Mus musculus Tmem260, Protein O-mannosyl-transferase TMEM260 [Q8BMD6]

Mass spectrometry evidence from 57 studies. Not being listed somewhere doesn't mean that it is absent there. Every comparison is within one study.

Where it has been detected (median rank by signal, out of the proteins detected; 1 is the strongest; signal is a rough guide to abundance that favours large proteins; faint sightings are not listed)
- lineage-negative bone marrow cells  no. 2000 of 4000 (1 study)
- sperm  no. 2200 of 4200 (1 study)
- spinal cord stem cell cultures  no. 3200 of 7700 (1 study)
- liver-recruited macrophages  no. 2800 of 4600 (1 study)
- pancreatic islets  no. 3800 of 8400 (3 studies, 650 to 5200)
- bone marrow inflammatory monocytes  no. 3400 of 6700 (1 study)
- embryo head  no. 3700 of 7400 (1 study)
- colon  no. 3000 of 4800 (1 study)
- retina  no. 3800 of 7300 (3 studies, 3000 to 4500)
- gastric epithelial cells  no. 3000 of 4400 (1 study)
- intestinal epithelial cells  no. 3800 of 7300 (1 study)
- round spermatids  no. 3800 of 7000 (1 study)
- brain endothelial cells  no. 3400 of 5500 (3 studies, 2400 to 3800)
- heart  no. 3500 of 5900 (1 study)
- spinal cord macrophages  no. 4500 of 8400 (1 study)
- forebrain  no. 4400 of 7600 (1 study)
- fibroblasts  no. 4500 of 7900 (1 study)
- T cells  no. 4000 of 6100 (1 study)
- CD8+ T cells  no. 4400 of 7400 (2 studies, 4100 to 4800)
- hippocampus  no. 4300 of 6800 (1 study)
- liver  no. 4400 of 7000 (9 studies, middle half 3000 to 5300)
- CD4+ T cells  no. 4600 of 7400 (2 studies, 3800 to 5300)
- glomeruli  no. 5300 of 9700 (1 study)
- microglia  no. 4600 of 7200 (2 studies, 4400 to 4800)
- stomach  no. 4800 of 7700 (1 study)
- thymus  no. 4900 of 8000 (1 study)
- bone marrow-derived macrophages  no. 4300 of 6100 (1 study)
- cortex  no. 4500 of 6700 (1 study)
- lung  no. 5300 of 9100 (3 studies, 5100 to 6300)
- kidney  no. 6400 of 11000 (1 study)
- thalamus  no. 6000 of 8800 (1 study)
- MIN6 cells  no. 5800 of 8300 (1 study)

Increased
- mouse embryonic fibroblasts and early iPSC colonies during reprogramming with Yamanaka factors | CYLD-deficient vs wild-type, day 3 of reprogramming | quantified only in KO day 3 (n=3)
- immortalized mouse macrophages with CRISPR MARCKS knockout | LPS (24 h) vs untreated, in MARCKS knockout cells | 2.8x (n=3)
- cytoplasmic fraction of livers from 3-month-old C57BL/6 mice | hepatocyte Atg7 knockout with p62 T352A vs control | 2.1x
- sorted male germ cells from mouse testis | early pachytene vs zygotene spermatocytes | 2x (n=3)
- sorted male germ cells from mouse testis | early diplotene vs late pachytene spermatocytes | 1.8x (n=3)

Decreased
- splenic CD23+ B cells from mice, purified and stimulated in vitro | TLR9 ligand added vs none, in wild-type B cells stimulated with anti-IgM and anti-CD40 | 1.6x (n=4)
- splenic CD23+ B cells from mice, purified and stimulated in vitro | TLR9 ligand added vs none, in Rock1 knockout B cells stimulated with anti-IgM and anti-CD40 | 1.6x (n=4)
- B cells purified from lymph nodes of adult C57BL/6 mice | anti-IgM (40 h) vs naive | 2x (n=3)
- B cells purified from lymph nodes of adult C57BL/6 mice | anti-IgM + anti-CD40 (40 h) vs naive | 2.1x (n=3)
- B cells purified from lymph nodes of adult C57BL/6 mice | anti-IgM + anti-CD40 + IL-4 (40 h) vs naive | 2.2x (n=3)
- B cells purified from lymph nodes of adult C57BL/6 mice | anti-IgM + IL-4 (40 h) vs naive | 1.7x (n=3)
- CD8+ T cells from wild-type mice | CD3/CD28 stimulation for 48 h vs not stimulated, Foxk1 knockout | 1.6x (n=4)
- mouse embryonic fibroblasts and early iPSC colonies during reprogramming with Yamanaka factors | day 3 vs day 0 of reprogramming, CYLD-deficient | 2.2x (n=3)
- liver of mice | liver-specific Lonp1 knockout vs wild type | 2.1x (n=3)
- cultured primary mouse mast cells | IgE and IL-4 vs untreated | 2.6x (n=4)
- cultured primary mouse mast cells | IL-4 and IL-33 vs untreated | 2.1x (n=4)
- cultured primary mouse mast cells | IgE, IL-4 and IL-33 vs untreated | 1.7x (n=4)
- pancreatic islets of female mice | beta-cell Vps41 knockout vs floxed control | 2x (n=3)
- right ventricle of mice | Pkp2 conditional knockout vs control | 2.8x (n=5)

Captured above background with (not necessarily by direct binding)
- biotinylated proteins captured from hippocampal CA1 pyramidal neurons of mice | PSD95 intrabody-TurboID vs control TurboID, wild-type mice, 6 months | quantified only in WT 6m PSD95 (n=4)
- biotinylated proteins captured from hippocampal CA1 pyramidal neurons of mice | PSD95 intrabody-TurboID vs control TurboID | 2.6x (n=4)

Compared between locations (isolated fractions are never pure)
- mouse neural stem cells | nucleus vs whole cell input | 1.7x higher (n=4)